**DG O-31:1**

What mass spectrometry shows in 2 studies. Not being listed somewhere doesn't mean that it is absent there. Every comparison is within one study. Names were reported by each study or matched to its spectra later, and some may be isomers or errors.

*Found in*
* skeletal muscle (Danio rerio): 1 study
* frontal cortex (Homo sapiens): 1 study

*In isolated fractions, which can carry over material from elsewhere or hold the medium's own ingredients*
* frontal cortex, extracellular vesicles (Homo sapiens): 1 study